== Aconitate hydratase (LOC_Os03g04410) in Oryza sativa ==

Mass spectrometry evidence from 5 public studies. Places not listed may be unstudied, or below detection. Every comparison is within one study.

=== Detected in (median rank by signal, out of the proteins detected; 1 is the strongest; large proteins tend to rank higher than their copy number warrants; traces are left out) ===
leaf (Oryza sativa with Magnaporthe oryzae): no. 15 of 2300 (1 study)
anther: no. 24 of 1700 (1 study)
shoot (Oryza sativa with Rhizoctonia solani): no. 110 of 4300 (1 study)
shoot: no. 120 of 4300 (1 study)
leaf: no. 210 of 2900 (3 studies, 61 to 300)
leaf (Oryza sativa with Schizotetranychus oryzae): no. 290 of 510 (1 study)